## gpmA (2,3-bisphosphoglycerate-dependent phosphoglycerate mutase) in Akkermansia muciniphila

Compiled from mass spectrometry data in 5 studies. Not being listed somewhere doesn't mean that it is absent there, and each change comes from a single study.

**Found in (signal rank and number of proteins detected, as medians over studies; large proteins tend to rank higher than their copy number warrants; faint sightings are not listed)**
- cultured cells; no. 700 of 1400 (3 studies, 360 to 980)
- feces (Mus musculus with Bacteroides caecimuris with Akkermansia muciniphila); no. 2200 of 3900 (1 study)

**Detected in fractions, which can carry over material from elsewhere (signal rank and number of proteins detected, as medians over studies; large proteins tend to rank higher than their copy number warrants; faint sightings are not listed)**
- cultured cells, extracellular vesicles; no. 120 of 1200 (1 study)
- cultured cells, EV-free supernatant; no. 280 of 1000 (1 study)

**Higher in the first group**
- feces of gnotobiotic mice colonized with Bacteroides caecimuris; added Akkermansia muciniphila vs Bacteroides caecimuris alone, in control mice: quantified only in wild type, +Akkermansia (n=6)
- feces of gnotobiotic mice colonized with Bacteroides caecimuris; added Akkermansia muciniphila vs Bacteroides caecimuris alone, in Hsp60-deleted mice: quantified only in Hsp60 deletion, +Akkermansia (n=6)